**AAH (Allantoate deiminase) in Arabidopsis thaliana**

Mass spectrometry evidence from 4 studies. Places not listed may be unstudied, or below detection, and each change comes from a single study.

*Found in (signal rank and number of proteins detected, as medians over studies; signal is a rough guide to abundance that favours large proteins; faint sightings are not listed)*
* seedling; no. 3400 of 5800 (1 study)
* whole plant; no. 4900 of 10000 (1 study)

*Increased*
* nitrogen starvation vs control with nitrogen, in Arabidopsis thaliana Col-0 plants: 5.8x (n=4)
* nitrogen starvation vs control with nitrogen, in atg5 knockout, in Arabidopsis thaliana plants: 6.3x (n=4)
* nitrogen starvation vs control with nitrogen, in atg7 knockout, in Arabidopsis thaliana plants: 7.3x (n=4)
* nitrogen starvation vs control with nitrogen, in atg8 nine-gene mutant, in Arabidopsis thaliana plants: 5.2x (n=4)

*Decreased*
* 10 mM KNO3 vs 1 mM KNO3, in Col-0 wild type, in roots of 11-day-old Arabidopsis thaliana seedlings: 3.3x (n=4)
* 10 mM KNO3 vs 1 mM KNO3, in anac mutant, in roots of 11-day-old Arabidopsis thaliana seedlings: 3.4x (n=3)